== TSNAXIP1, Translin-associated factor X-interacting protein 1, Homo sapiens ==

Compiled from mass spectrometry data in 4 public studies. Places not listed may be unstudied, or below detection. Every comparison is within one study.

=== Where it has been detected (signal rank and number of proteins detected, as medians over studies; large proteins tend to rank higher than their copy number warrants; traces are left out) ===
sperm [rank 2200 of 6800 (2 studies, 1700 to 2600)]

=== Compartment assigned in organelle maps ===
nucleus (UniProt gives cytoplasm and perinuclear region) [NCI-H1975 cells, NCI-H2009 cells]

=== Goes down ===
human HCT116 colorectal cancer cells | BRG1 knockout after 8 months vs early time point | 1.3× (n=2)